## Bacteroides thetaiotaomicron BT_4240, APH domain-containing protein

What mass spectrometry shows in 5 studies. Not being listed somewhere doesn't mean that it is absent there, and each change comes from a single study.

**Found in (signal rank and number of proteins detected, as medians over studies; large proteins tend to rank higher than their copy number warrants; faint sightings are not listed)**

cultured cells (Bacteroides thetaiotaomicron with Agathobacter rectalis) [rank 690 of 2000 (1 study)]
cultured cells [rank 780 of 1900 (4 studies, 300 to 1100)]

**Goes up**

Bacteroides thetaiotaomicron VPI-5482 cultures in minimal medium | egg-white protein vs glucose as sole carbon source | 7.1-fold (n=3)
Bacteroides thetaiotaomicron VPI-5482 cultures in minimal medium | mucin vs glucose as sole carbon source | 15-fold (n=3)
Bacteroides thetaiotaomicron VPI-5482 cultures in minimal medium | soy protein vs glucose as sole carbon source | 6.4-fold (n=3)
Bacteroides thetaiotaomicron VPI-5482 cultures in minimal medium | yeast protein vs glucose as sole carbon source | 6.1-fold (n=3)
total membrane fraction of Bacteroides thetaiotaomicron VPI-5482 cultured anaerobically in rich medium | bamH deletion vs wild type | 1.6-fold (n=3)
whole cells of Bacteroides thetaiotaomicron VPI-5482 | rokA (glucokinase) deletion vs wild type | 1.9-fold (n=5)
whole cells of Bacteroides thetaiotaomicron VPI-5482 | rokA deletion in ppGpp0 background vs ppGpp0 alone | 1.5-fold (n=6)

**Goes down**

whole cells of Bacteroides thetaiotaomicron VPI-5482 | BT1221 (G6PDH) deletion vs wild type | 2.7-fold (n=6)